**Serum lipids in diet-induced obese versus lean male Wistar rats**

Obesity was induced in male Wistar rats by offering a choice of standard chow and high-fat diet, and these rats were compared with age-matched lean rats on standard chow alone. Serum phosphatidylcholines, lysophosphatidylcholines, sphingomyelins and carnitines were quantified with a targeted kit. Diet and body weight differ together between the groups.

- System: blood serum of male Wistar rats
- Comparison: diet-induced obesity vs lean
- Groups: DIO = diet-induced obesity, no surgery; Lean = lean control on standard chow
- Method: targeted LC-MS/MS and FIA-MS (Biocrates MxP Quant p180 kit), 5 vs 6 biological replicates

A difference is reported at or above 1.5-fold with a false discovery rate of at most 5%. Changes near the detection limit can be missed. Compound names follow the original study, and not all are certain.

Of 142 compounds tested, 15 were higher and 3 lower in “DIO” than in “Lean”.

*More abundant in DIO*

| metabolite | fold change | consistent replicates | q |
| --- | --- | --- | --- |
| PC 30:2 | 7.1× | 5/5 | 0.02 |
| PC 30:0 | 6× | 5/5 | 0.0003 |
| PC 32:2 | 4.2× | 5/5 | 0.002 |
| PC O-30:0 | 3.4× | 5/5 | 0.002 |
| PC 36:6 | 3.3× | 5/5 | 0.002 |
| CAR 12:0 | 2.7× | 5/5 | 0.002 |
| PC 34:4 | 2.7× | 4/5 | 0.05 |
| SM with a 18:0 acyl chain | 2.6× | 5/5 | 0.05 |
| LPC 14:0 | 2.4× | 5/5 | 0.002 |
| PC 32:3 | 2.2× | 5/5 | 0.05 |
| PC 36:1 | 1.9× | 5/5 | 0.02 |
| CAR 18:0 | 1.9× | 5/5 | 0.002 |
| PC 32:1 | 1.7× | 5/5 | 0.05 |
| PC 36:2 | 1.6× | 5/5 | 0.02 |
| CAR 14:0 | 1.5× | 5/5 | 0.05 |

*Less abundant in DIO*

| name | fold change | consistent replicates | q |
| --- | --- | --- | --- |
| LPC 17:0 | 3.2× | 5/5 | 0.009 |
| PC O-38:4 | 1.9× | 5/5 | 0.02 |
| PC 38:5 | 1.7× | 5/5 | 0.02 |

Increases are led by short-chain diacyl phosphatidylcholines (PC 30:2, PC 30:0, PC 32:2) and include saturated acylcarnitines such as lauroylcarnitine (CAR 12:0) and stearoylcarnitine (CAR 18:0). The odd-chain LPC 17:0 falls most. All groups given the high-fat diet, with or without surgery, antibiotics or transplants, show the same pattern, pointing to the diet as the main cause.